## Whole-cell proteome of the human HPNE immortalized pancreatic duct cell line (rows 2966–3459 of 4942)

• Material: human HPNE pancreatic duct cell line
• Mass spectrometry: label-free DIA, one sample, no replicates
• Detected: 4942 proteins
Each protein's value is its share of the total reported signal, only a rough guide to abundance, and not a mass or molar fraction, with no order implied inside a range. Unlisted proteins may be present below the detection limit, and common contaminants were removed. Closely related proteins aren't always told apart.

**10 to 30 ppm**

| Gene | Description |
| --- | --- |
| ABCC1 | Multidrug resistance-associated protein 1 |
| ACADSB | Short/branched chain specific acyl-CoA dehydrogenase, mitochondrial |
| ACSS2 | Acetyl-coenzyme A synthetase, cytoplasmic |
| ACTR10 | Actin-related protein 10 |
| ACTR1B | Beta-centractin |
| AGO2 | Protein argonaute-2 |
| AIDA | Axin interactor, dorsalization-associated protein |
| AKAP8 | A-kinase anchor protein 8 |
| AKT1S1 | Proline-rich AKT1 substrate 1 |
| ALDH3A2 | Aldehyde dehydrogenase family 3 member A2 |
| ALG1 | Chitobiosyldiphosphodolichol beta-mannosyltransferase |
| ANKRD17 | Ankyrin repeat domain-containing protein 17 |
| ANKRD28 | Serine/threonine-protein phosphatase 6 regulatory ankyrin repeat subunit A |
| ANKRD52 | Serine/threonine-protein phosphatase 6 regulatory ankyrin repeat subunit C |
| ANXA9 | Annexin A9 |
| APAF1 | Apoptotic protease-activating factor 1 |
| APIP | Methylthioribulose-1-phosphate dehydratase |
| ARAF | Serine/threonine-protein kinase A-Raf |
| ARHGAP35 | Rho GTPase-activating protein 35 |
| ARHGEF10 | Rho guanine nucleotide exchange factor 10 |
| ARL2 | ADP-ribosylation factor-like protein 2 |
| ARMCX3 | Armadillo repeat-containing X-linked protein 3 |
| ATG5 | Autophagy protein 5 |
| ATPAF1 | ATP synthase mitochondrial F1 complex assembly factor 1 |
| BABAM1 | BRISC and BRCA1-A complex member 1 |
| BAZ1A | Bromodomain adjacent to zinc finger domain protein 1A |
| BCHE | Cholinesterase |
| BCKDHA | 2-oxoisovalerate dehydrogenase subunit alpha, mitochondrial |
| BCL2L13 | Bcl-2-like protein 13 |
| BCS1L | Mitochondrial chaperone BCS1 |
| BNIP1 | Vesicle transport protein SEC20 |
| BRD2 | Bromodomain-containing protein 2 |
| BTAF1 | TATA-binding protein-associated factor 172 |
| BUD31 | Protein BUD31 homolog |
| C11orf54 | Ester hydrolase C11orf54 |
| C9orf78 | Splicing factor C9orf78 |
| CA12 | Carbonic anhydrase 12 |
| CARS2 | Probable cysteine--tRNA ligase, mitochondrial |
| CASP7 | Caspase-7 |
| CBR3 | Carbonyl reductase [NADPH] 3 |
| CCDC22 | Coiled-coil domain-containing protein 22 |
| CCDC88A | Girdin |
| CCS | Copper chaperone for superoxide dismutase |
| CCZ1 | Vacuolar fusion protein CCZ1 homolog |
| CD33 | Myeloid cell surface antigen CD33 |
| CD81 | CD81 antigen |
| CDK7 | Cyclin-dependent kinase 7 |
| CDKN2AIP | CDKN2A-interacting protein |
| CDS2 | Phosphatidate cytidylyltransferase 2 |
| CERT1 | Ceramide transfer protein |
| CFDP1 | Craniofacial development protein 1 |
| CGGBP1 | CGG triplet repeat-binding protein 1 |
| CHCHD2 | Coiled-coil-helix-coiled-coil-helix domain-containing protein 2 |
| CHD1L | Chromodomain-helicase-DNA-binding protein 1-like |
| CHLSN | Protein cholesin |
| CHMP3 | Charged multivesicular body protein 3 |
| CKS1B | Cyclin-dependent kinases regulatory subunit 1 |
| CLASP2 | CLIP-associating protein 2 |
| CLN6 | Ceroid-lipofuscinosis neuronal protein 6 |
| CMSS1 | Protein CMSS1 |
| CNOT3 | CCR4-NOT transcription complex subunit 3 |
| CNTNAP1 | Contactin-associated protein 1 |
| COA4 | Cytochrome c oxidase assembly factor 4 homolog, mitochondrial |
| COG1 | Conserved oligomeric Golgi complex subunit 1 |
| COG2 | Conserved oligomeric Golgi complex subunit 2 |
| COG3 | Conserved oligomeric Golgi complex subunit 3 |
| COG7 | Conserved oligomeric Golgi complex subunit 7 |
| COL12A1 | Collagen alpha-1(XII) chain |
| COPS7B | COP9 signalosome complex subunit 7b |
| CORO1A | Coronin-1A |
| CTHRC1 | Collagen triple helix repeat-containing protein 1 |
| CWC15 | Spliceosome-associated protein CWC15 homolog |
| CWC27 | Spliceosome-associated protein CWC27 homolog |
| CYBC1 | Cytochrome b-245 chaperone 1 |
| CYP4F3 | Cytochrome P450 4F3 |
| DAGLB | Diacylglycerol lipase-beta |
| DCAF7 | DDB1- and CUL4-associated factor 7 |
| DCP1A | mRNA-decapping enzyme 1A |
| DCTN6 | Dynactin subunit 6 |
| DDAH2 | Putative hydrolase DDAH2 |
| DDI2 | Protein DDI1 homolog 2 |
| DDX31 | ATP-dependent DNA helicase DDX31 |
| DERA | Deoxyribose-phosphate aldolase |
| DGKA | Diacylglycerol kinase alpha |
| DHPS | Deoxyhypusine synthase |
| DHRS9 | Dehydrogenase/reductase SDR family member 9 |
| DHX57 | Putative ATP-dependent RNA helicase DHX57 |
| DIDO1 | Death-inducer obliterator 1 |
| DLGAP4 | Disks large-associated protein 4 |
| DNAH8 | Dynein axonemal heavy chain 8 |
| DNASE2 | Deoxyribonuclease-2-alpha |
| DOHH | Deoxyhypusine hydroxylase |
| DYNLRB1 | Dynein light chain roadblock-type 1 |
| EDC3 | Enhancer of mRNA-decapping protein 3 |
| EED | Polycomb protein EED |
| EEF1A2 | Elongation factor 1-alpha 2 |
| EFL1 | Elongation factor-like GTPase 1 |
| EHBP1 | EH domain-binding protein 1 |
| EIF4G3 | Eukaryotic translation initiation factor 4 gamma 3 |
| EIPR1 | EARP and GARP complex-interacting protein 1 |
| ELOVL5 | Very long chain fatty acid elongase 5 |
| EML3 | Echinoderm microtubule-associated protein-like 3 |
| EPN1 | Epsin-1 |
| EPS8 | Epidermal growth factor receptor kinase substrate 8 |
| ERCC6L | DNA excision repair protein ERCC-6-like |
| ESF1 | ESF1 homolog |
| EXOC7 | Exocyst complex component 7 |
| EXOSC8 | Exosome complex component RRP43 |
| F3 | Tissue factor |
| FANCI | Fanconi anemia group I protein |
| FIP1L1 | Pre-mRNA 3'-end-processing factor FIP1 |
| FKBP15 | FK506-binding protein 15 |
| FKBP7 | Peptidyl-prolyl cis-trans isomerase FKBP7 |
| FMR1 | Fragile X messenger ribonucleoprotein 1 |
| FNDC3A | Fibronectin type-III domain-containing protein 3A |
| FOSL2 | Fos-related antigen 2 |
| FUCA2 | Plasma alpha-L-fucosidase |
| GATAD2B | Transcriptional repressor p66-beta |
| GCC2 | GRIP and coiled-coil domain-containing protein 2 |
| GET4 | Golgi to ER traffic protein 4 homolog |
| GGPS1 | Geranylgeranyl pyrophosphate synthase |
| GLMN | Glomulin |
| GLTP | Glycolipid transfer protein |
| GMPPA | Mannose-1-phosphate guanylyltransferase regulatory subunit alpha |
| GNAI1 | Guanine nucleotide-binding protein G(i) subunit alpha-1 |
| GNPDA2 | Glucosamine-6-phosphate deaminase 2 |
| GOLGA5 | Golgin subfamily A member 5 |
| GOSR2 | Golgi SNAP receptor complex member 2 |
| GPKOW | G-patch domain and KOW motifs-containing protein |
| GPN1 | GPN-loop GTPase 1 |
| GPRC5A | Retinoic acid-induced protein 3 |
| GRIPAP1 | GRIP1-associated protein 1 |
| GSTM4 | Glutathione S-transferase Mu 4 |
| GTF2E1 | General transcription factor IIE subunit 1 |
| GTF2E2 | Transcription initiation factor IIE subunit beta |
| GTF2H2 | General transcription factor IIH subunit 2 |
| GTF3C4 | General transcription factor 3C polypeptide 4 |
| GTPBP1 | GTP-binding protein 1 |
| HAX1 | HCLS1-associated protein X-1 |
| HELZ2 | 3'-5' exoribonuclease HELZ2 |
| HGH1 | Protein HGH1 homolog |
| HOOK3 | Protein Hook homolog 3 |
| HSPA13 | Heat shock 70 kDa protein 13 |
| IKBKG | NF-kappa-B essential modulator |
| INPP5K | Inositol polyphosphate 5-phosphatase K |
| INPPL1 | Phosphatidylinositol 3,4,5-trisphosphate 5-phosphatase 2 |
| INTS1 | Integrator complex subunit 1 |
| ITPRID2 | Protein ITPRID2 |
| JAM3 | Junctional adhesion molecule C |
| JUP | Junction plakoglobin |
| KIF23 | Kinesin-like protein KIF23 |
| KPNA1 | Importin subunit alpha-5 |
| LARP4B | La-related protein 4B |
| LDLR | Low-density lipoprotein receptor |
| LIPA | Lysosomal acid lipase/cholesteryl ester hydrolase |
| LLGL1 | Lethal(2) giant larvae protein homolog 1 |
| LNPK | Endoplasmic reticulum junction formation protein lunapark |
| LRSAM1 | E3 ubiquitin-protein ligase LRSAM1 |
| LRWD1 | Leucine-rich repeat and WD repeat-containing protein 1 |
| LSM1 | U6 snRNA-associated Sm-like protein LSm1 |
| LTV1 | Protein LTV1 homolog |
| LUC7L | Putative RNA-binding protein Luc7-like 1 |
| LYSMD2 | LysM and putative peptidoglycan-binding domain-containing protein 2 |
| MAIP1 | m-AAA protease-interacting protein 1, mitochondrial |
| MAN2B1 | Lysosomal alpha-mannosidase |
| MAOA | Amine oxidase [flavin-containing] A |
| MAP1S | Microtubule-associated protein 1S |
| MAPRE3 | Microtubule-associated protein RP/EB family member 3 |
| MARK2 | Serine/threonine-protein kinase MARK2 |
| MCU | Calcium uniporter protein, mitochondrial |
| MECR | Enoyl-[acyl-carrier-protein] reductase, mitochondrial |
| MED1 | Mediator of RNA polymerase II transcription subunit 1 |
| MEPCE | 7SK snRNA methylphosphate capping enzyme |
| MICAL3 | [F-actin]-monooxygenase MICAL3 |
| MICALL1 | MICAL-like protein 1 |
| MLLT11 | Protein AF1q |
| MMGT1 | ER membrane protein complex subunit 5 |
| MMP2 | 72 kDa type IV collagenase |
| MOB4 | MOB-like protein phocein |
| MPHOSPH6 | M-phase phosphoprotein 6 |
| MPP7 | MAGUK p55 subfamily member 7 |
| MRPL15 | Large ribosomal subunit protein uL15m |
| MRPL18 | Large ribosomal subunit protein uL18m |
| MRPL2 | Large ribosomal subunit protein uL2m |
| MRPL20 | Large ribosomal subunit protein bL20m |
| MRPL22 | Large ribosomal subunit protein uL22m |
| MRPL24 | Large ribosomal subunit protein uL24m |
| MRPL4 | Large ribosomal subunit protein uL4m |
| MRPL48 | Large ribosomal subunit protein mL48 |
| MRPL58 | Large ribosomal subunit protein mL62 |
| MRPS14 | Small ribosomal subunit protein uS14m |
| MRPS18C | Small ribosomal subunit protein bS18m |
| MRPS33 | Small ribosomal subunit protein mS33 |
| MSRA | Mitochondrial peptide methionine sulfoxide reductase |
| MT-ND2 | NADH-ubiquinone oxidoreductase chain 2 |
| MT-ND4 | NADH-ubiquinone oxidoreductase chain 4 |
| MT1E | Metallothionein-1E |
| MTHFS | 5-formyltetrahydrofolate cyclo-ligase |
| MTPAP | Poly(A) RNA polymerase, mitochondrial |
| MTRR | Methionine synthase reductase |
| MVK | Mevalonate kinase |
| MXRA8 | Matrix remodeling-associated protein 8 |
| MYO9B | Unconventional myosin-IXb |
| NBAS | NBAS subunit of NRZ tethering complex |
| NDUFA12 | NADH dehydrogenase [ubiquinone] 1 alpha subcomplex subunit 12 |
| NDUFAF7 | Protein arginine methyltransferase NDUFAF7, mitochondrial |
| NDUFC2 | NADH dehydrogenase [ubiquinone] 1 subunit C2 |
| NECTIN1 | Nectin-1 |
| NIF3L1 | NIF3-like protein 1 |
| NOP53 | Ribosome biogenesis protein NOP53 |
| NPC1 | NPC intracellular cholesterol transporter 1 |
| NRAS | GTPase NRas |
| NT5C | 5'(3')-deoxyribonucleotidase, cytosolic type |
| NT5C2 | Cytosolic purine 5'-nucleotidase |
| NTMT1 | N-terminal Xaa-Pro-Lys N-methyltransferase 1 |
| NUB1 | NEDD8 ultimate buster 1 |
| NUBP2 | Cytosolic Fe-S cluster assembly factor NUBP2 |
| NUDT16 | U8 snoRNA-decapping enzyme |
| NUDT4 | Diphosphoinositol polyphosphate phosphohydrolase 2 |
| OCLN | Occludin |
| OCRL | Inositol polyphosphate 5-phosphatase OCRL |
| ODR4 | Protein odr-4 homolog |
| ORC2 | Origin recognition complex subunit 2 |
| OS9 | Protein OS-9 |
| OSTF1 | Osteoclast-stimulating factor 1 |
| PAF1 | RNA polymerase II-associated factor 1 homolog |
| PALD1 | Paladin |
| PBRM1 | Protein polybromo-1 |
| PCIF1 | mRNA (2'-O-methyladenosine-N(6)-)-methyltransferase |
| PCYT2 | Ethanolamine-phosphate cytidylyltransferase |
| PDGFRB | Platelet-derived growth factor receptor beta |
| PEX19 | Peroxisomal biogenesis factor 19 |
| PGGT1B | Geranylgeranyl transferase type-1 subunit beta |
| PIEZO1 | Piezo-type mechanosensitive ion channel component 1 |
| PIK3C2A | Phosphatidylinositol 4-phosphate 3-kinase C2 domain-containing subunit alpha |
| PIK3R4 | Phosphoinositide 3-kinase regulatory subunit 4 |
| PIP4K2A | Phosphatidylinositol 5-phosphate 4-kinase type-2 alpha |
| PKP2 | Plakophilin-2 |
| PLAU | Urokinase-type plasminogen activator |
| PLGRKT | Plasminogen receptor (KT) |
| PNPLA6 | Patatin-like phospholipase domain-containing protein 6 |
| POLD2 | DNA polymerase delta subunit 2 |
| POLR1F | DNA-directed RNA polymerase I subunit RPA43 |
| POLR2C | DNA-directed RNA polymerase II subunit RPB3 |
| POLR2G | DNA-directed RNA polymerase II subunit RPB7 |
| POLR2L | DNA-directed RNA polymerases I, II, and III subunit RPABC5 |
| PPFIA1 | Liprin-alpha-1 |
| PPM1B | Protein phosphatase 1B |
| PPM1F | Protein phosphatase 1F |
| PPP6R1 | Serine/threonine-protein phosphatase 6 regulatory subunit 1 |
| PQBP1 | Polyglutamine-binding protein 1 |
| PRIM1 | DNA primase small subunit |
| PRKCD | Protein kinase C delta type |
| PRMT3 | Protein arginine N-methyltransferase 3 |
| PRNP | Major prion protein |
| PRPF38B | Pre-mRNA-splicing factor 38B |
| PRPSAP1 | Phosphoribosyl pyrophosphate synthase-associated protein 1 |
| PSMG3 | Proteasome assembly chaperone 3 |
| PTK2B | Protein-tyrosine kinase 2-beta |
| PXDN | Peroxidasin homolog |
| QNG1 | Queuosine 5'-phosphate N-glycosylase/hydrolase |
| RAB12 | Ras-related protein Rab-12 |
| RAB31 | Ras-related protein Rab-31 |
| RAB34 | Ras-related protein Rab-34 |
| RAB3D | Ras-related protein Rab-3D |
| RAB8B | Ras-related protein Rab-8B |
| RAB9A | Ras-related protein Rab-9A |
| RABIF | Guanine nucleotide exchange factor MSS4 |
| RANBP6 | Ran-binding protein 6 |
| RAVER1 | Ribonucleoprotein PTB-binding 1 |
| RBBP9 | Serine hydrolase RBBP9 |
| RBFOX1 | RNA binding protein fox-1 homolog 1 |
| RBM15 | RNA-binding protein 15 |
| RBM19 | Probable RNA-binding protein 19 |
| RBMS1 | RNA-binding motif, single-stranded-interacting protein 1 |
| REEP4 | Receptor expression-enhancing protein 4 |
| REPS1 | RalBP1-associated Eps domain-containing protein 1 |
| RETSAT | All-trans-retinol 13,14-reductase |
| RFC1 | Replication factor C subunit 1 |
| RIOX2 | Ribosomal oxygenase 2 |
| RLIG1 | RNA ligase 1 |
| RMDN3 | Regulator of microtubule dynamics protein 3 |
| RNF214 | RING finger protein 214 |
| RPP40 | Ribonuclease P protein subunit p40 |
| RPS6KA1 | Ribosomal protein S6 kinase alpha-1 |
| RPS6KA4 | Ribosomal protein S6 kinase alpha-4 |
| RRP8 | Ribosomal RNA-processing protein 8 |
| RSF1 | Remodeling and spacing factor 1 |
| RTF2 | Replication termination factor 2 |
| RWDD1 | RWD domain-containing protein 1 |
| RWDD4 | RWD domain-containing protein 4 |
| SAFB2 | Scaffold attachment factor B2 |
| SARS2 | Serine--tRNA ligase, mitochondrial |
| SDF2 | Stromal cell-derived factor 2 |
| SDHC | Succinate dehydrogenase cytochrome b560 subunit, mitochondrial |
| SEC24B | Protein transport protein Sec24B |
| SELENOH | Selenoprotein H |
| SENP3 | Sentrin-specific protease 3 |
| SF3B6 | Splicing factor 3B subunit 6 |
| SHCBP1 | SHC SH2 domain-binding protein 1 |
| SHTN1 | Shootin-1 |
| SLC2A14 | Solute carrier family 2, facilitated glucose transporter member 14 |
| SLC35E1 | Solute carrier family 35 member E1 |
| SLC43A3 | Equilibrative nucleobase transporter 1 |
| SLC4A2 | Anion exchange protein 2 |
| SLC4A7 | Sodium bicarbonate cotransporter 3 |
| SLC7A5 | Large neutral amino acids transporter small subunit 1 |
| SLMAP | Sarcolemmal membrane-associated protein |
| SMARCA1 | SWI/SNF-related matrix-associated actin-dependent regulator of chromatin subfamily A member 1 |
| SMARCB1 | SWI/SNF-related matrix-associated actin-dependent regulator of chromatin subfamily B member 1 |
| SMTN | Smoothelin |
| SNCA | Alpha-synuclein |
| SNX7 | Sorting nexin-7 |
| SPG7 | Mitochondrial inner membrane m-AAA protease component paraplegin |
| SPOUT1 | 28S rRNA (uridine-N(3))-methyltransferase |
| SRC | Proto-oncogene tyrosine-protein kinase Src |
| SRP19 | Signal recognition particle 19 kDa protein |
| SSU72 | RNA polymerase II subunit A C-terminal domain phosphatase SSU72 |
| STAT5B | Signal transducer and activator of transcription 5B |
| STAU2 | Double-stranded RNA-binding protein Staufen homolog 2 |
| STIM1 | Stromal interaction molecule 1 |
| STK38 | Serine/threonine-protein kinase 38 |
| STRN | Striatin |
| STRN4 | Striatin-4 |
| STX18 | Syntaxin-18 |
| STX6 | Syntaxin-6 |
| STX8 | Syntaxin-8 |
| STXBP1 | Syntaxin-binding protein 1 |
| SURF6 | Surfeit locus protein 6 |
| TACC3 | Transforming acidic coiled-coil-containing protein 3 |
| TBC1D23 | TBC1 domain family member 23 |
| TBC1D5 | TBC1 domain family member 5 |
| TBC1D9B | TBC1 domain family member 9B |
| TCEAL3 | Transcription elongation factor A protein-like 3 |
| TCF25 | Ribosome quality control complex subunit TCF25 |
| TEX264 | Testis-expressed protein 264 |
| TGFB1I1 | Transforming growth factor beta-1-induced transcript 1 protein |
| TGFB2 | Transforming growth factor beta-2 proprotein |
| TGOLN2 | Trans-Golgi network integral membrane protein 2 |
| THOC6 | THO complex subunit 6 |
| THUMPD3 | tRNA (guanine(6)-N(2))-methyltransferase THUMP3 |
| TIMM9 | Mitochondrial import inner membrane translocase subunit Tim9 |
| TM9SF1 | Transmembrane 9 superfamily member 1 |
| TMED1 | Transmembrane emp24 domain-containing protein 1 |
| TMED3 | Transmembrane emp24 domain-containing protein 3 |
| TMEM106B | Transmembrane protein 106B |
| TMEM126A | Transmembrane protein 126A |
| TMEM165 | Putative divalent cation/proton antiporter TMEM165 |
| TMEM179B | Transmembrane protein 179B |
| TMEM201 | Transmembrane protein 201 |
| TMEM205 | Transmembrane protein 205 |
| TMEM245 | Transmembrane protein 245 |
| TMEM70 | Transmembrane protein 70, mitochondrial |
| TMTC3 | Protein O-mannosyl-transferase TMTC3 |
| TMX4 | Thioredoxin-related transmembrane protein 4 |
| TNPO2 | Transportin-2 |
| TOR4A | Torsin-4A |
| TPRKB | EKC/KEOPS complex subunit TPRKB |
| TRAPPC4 | Trafficking protein particle complex subunit 4 |
| TRMT1 | tRNA (guanine(26)-N(2))-dimethyltransferase |
| TRMT1L | tRNA (guanine(27)-N(2))-dimethyltransferase |
| TTYH3 | Protein tweety homolog 3 |
| TUBB2A | Tubulin beta-2A chain |
| UBA7 | Ubiquitin-like modifier-activating enzyme 7 |
| UBE2D1 | Ubiquitin-conjugating enzyme E2 D1 |
| UBE2G1 | Ubiquitin-conjugating enzyme E2 G1 |
| UBE2L6 | Ubiquitin/ISG15-conjugating enzyme E2 L6 |
| UBE2R2 | Ubiquitin-conjugating enzyme E2 R2 |
| UBE2T | Ubiquitin-conjugating enzyme E2 T |
| UBFD1 | Ubiquitin domain-containing protein UBFD1 |
| UBP1 | Upstream-binding protein 1 |
| UBXN7 | UBX domain-containing protein 7 |
| UPF2 | Regulator of nonsense transcripts 2 |
| URB1 | Nucleolar pre-ribosomal-associated protein 1 |
| UTP25 | U3 small nucleolar RNA-associated protein 25 homolog |
| VIL1 | Villin-1 |
| VILL | Villin-like protein |
| VPS18 | Vacuolar protein sorting-associated protein 18 homolog |
| VPS35L | VPS35 endosomal protein-sorting factor-like |
| VPS36 | Vacuolar protein-sorting-associated protein 36 |
| VPS51 | Vacuolar protein sorting-associated protein 51 homolog |
| VPS52 | Vacuolar protein sorting-associated protein 52 homolog |
| VPS53 | Vacuolar protein sorting-associated protein 53 homolog |
| VWA8 | von Willebrand factor A domain-containing protein 8 |
| WASHC3 | WASH complex subunit 3 |
| WDR6 | tRNA (34-2'-O)-methyltransferase regulator WDR6 |
| WDR74 | WD repeat-containing protein 74 |
| WFS1 | Wolframin |
| ZC3H4 | Zinc finger CCCH domain-containing protein 4 |
| ZC3HC1 | Zinc finger C3HC-type protein 1 |
| ZCCHC8 | Zinc finger CCHC domain-containing protein 8 |
| ZNF598 | E3 ubiquitin-protein ligase ZNF598 |

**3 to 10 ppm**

| Gene | Protein |
| --- | --- |
| ANO10 | Anoctamin-10 |
| ARGLU1 | Arginine and glutamate-rich protein 1 |
| ARHGEF6 | Rho guanine nucleotide exchange factor 6 |
| ASCC1 | Activating signal cointegrator 1 complex subunit 1 |
| ATP6V1D | V-type proton ATPase subunit D |
| AVL9 | Late secretory pathway protein AVL9 homolog |
| BRAT1 | Integrator complex assembly factor BRAT1 |
| CCDC137 | Coiled-coil domain-containing protein 137 |
| CCNK | Cyclin-K |
| CD109 | CD109 antigen |
| CDK5 | Cyclin-dependent kinase 5 |
| CHAF1B | Chromatin assembly factor 1 subunit B |
| CHAMP1 | Chromosome alignment-maintaining phosphoprotein 1 |
| CLCC1 | Chloride channel CLIC-like protein 1 |
| CNRIP1 | CB1 cannabinoid receptor-interacting protein 1 |
| COL8A1 | Collagen alpha-1(VIII) chain |
| COMMD7 | COMM domain-containing protein 7 |
| COX15 | Heme A synthase COX15 |
| CRAT | Carnitine O-acetyltransferase |
| DDX55 | ATP-dependent RNA helicase DDX55 |
| DDX60 | Probable ATP-dependent RNA helicase DDX60 |
| DHRS1 | Dehydrogenase/reductase SDR family member 1 |
| DNAAF10 | Dynein axonemal assembly factor 10 |
| ERG28 | Ergosterol biosynthetic protein 28 homolog |
| ERI1 | 3'-5' exoribonuclease 1 |
| FOXK1 | Forkhead box protein K1 |
| GALM | Galactose mutarotase |
| GLRX | Glutaredoxin-1 |
| GNAQ | Guanine nucleotide-binding protein G(q) subunit alpha |
| GSK3B | Glycogen synthase kinase-3 beta |
| GTF2A1 | Transcription initiation factor IIA subunit 1 |
| GTF3C3 | General transcription factor 3C polypeptide 3 |
| HABP2 | Factor VII-activating protease |
| HMGN5 | High mobility group nucleosome-binding domain-containing protein 5 |
| HPF1 | Histone PARylation factor 1 |
| LCLAT1 | Lysocardiolipin acyltransferase 1 |
| LEO1 | RNA polymerase-associated protein LEO1 |
| LGMN | Legumain |
| LSM12 | Protein LSM12 |
| MAGED1 | Melanoma-associated antigen D1 |
| MAP4K5 | Mitogen-activated protein kinase kinase kinase kinase 5 |
| METTL1 | tRNA (guanine-N(7)-)-methyltransferase |
| MPG | DNA-3-methyladenine glycosylase |
| MRFAP1 | MORF4 family-associated protein 1 |
| MRPL21 | Large ribosomal subunit protein bL21m |
| MRPS18A | Large ribosomal subunit protein mL66 |
| MX1 | Interferon-induced GTP-binding protein Mx1 |
| NCBP3 | Nuclear cap-binding protein subunit 3 |
| NCOR1 | Nuclear receptor corepressor 1 |
| NCS1 | Neuronal calcium sensor 1 |
| NDUFB5 | NADH dehydrogenase [ubiquinone] 1 beta subcomplex subunit 5, mitochondrial |
| NME3 | Nucleoside diphosphate kinase 3 |
| NR2F2 | COUP transcription factor 2 |
| NR3C1 | Glucocorticoid receptor |
| NT5C3B | 7-methylguanosine phosphate-specific 5'-nucleotidase |
| OSBPL11 | Oxysterol-binding protein-related protein 11 |
| OSGEP | tRNA N6-adenosine threonylcarbamoyltransferase |
| OTUD4 | OTU domain-containing protein 4 |
| PACS1 | Phosphofurin acidic cluster sorting protein 1 |
| PCBP3 | Poly(rC)-binding protein 3 |
| PDE6D | Retinal rod rhodopsin-sensitive cGMP 3',5'-cyclic phosphodiesterase subunit delta |
| POMP | Proteasome maturation protein |
| RACGAP1 | Rac GTPase-activating protein 1 |
| RBM7 | RNA-binding protein 7 |
| RNASEH2A | Ribonuclease H2 subunit A |
| RNASEH2C | Ribonuclease H2 subunit C |
| RNF14 | E3 ubiquitin-protein ligase RNF14 |
| RNF2 | E3 ubiquitin-protein ligase RING2 |
| RPF1 | Ribosome production factor 1 |
| SCAMP2 | Secretory carrier-associated membrane protein 2 |
| SCPEP1 | Retinoid-inducible serine carboxypeptidase |
| SCRN2 | Secernin-2 |
| SDC1 | Syndecan-1 |
| SEMA3C | Semaphorin-3C |
| SLC35F6 | Solute carrier family 35 member F6 |
| SLFN11 | Schlafen family member 11 |
| SMAP1 | Stromal membrane-associated protein 1 |
| SMNDC1 | Survival of motor neuron-related-splicing factor 30 |
| SNTB2 | Beta-2-syntrophin |
| SPC24 | Kinetochore protein Spc24 |
| SREK1 | Splicing regulatory glutamine/lysine-rich protein 1 |
| TACC2 | Transforming acidic coiled-coil-containing protein 2 |
| TAF9 | Transcription initiation factor TFIID subunit 9 |
| TBC1D10B | TBC1 domain family member 10B |
| TIMM29 | Mitochondrial import inner membrane translocase subunit Tim29 |
| TIMMDC1 | Complex I assembly factor TIMMDC1, mitochondrial |
| TLE1 | Transducin-like enhancer protein 1 |
| TMEM30A | Cell cycle control protein 50A |
| TMEM87A | Transmembrane protein 87A |
| TOE1 | Target of EGR1 protein 1 |
| TOM1 | Target of Myb1 membrane trafficking protein |
| TPMT | Thiopurine S-methyltransferase |
| TSPAN6 | Tetraspanin-6 |
| TTC9C | Tetratricopeptide repeat protein 9C |
| UBE2H | Ubiquitin-conjugating enzyme E2 H |
| UQCC1 | Ubiquinol-cytochrome c reductase complex assembly factor 1 |
| USP4 | Ubiquitin carboxyl-terminal hydrolase 4 |
| VKORC1L1 | Vitamin K epoxide reductase complex subunit 1-like protein 1 |
| VMA21 | Vacuolar ATPase assembly integral membrane protein VMA21 |
| YIPF4 | Protein YIPF4 |
| YTHDC1 | YTH domain-containing protein 1 |
| ZC3H7A | Zinc finger CCCH domain-containing protein 7A |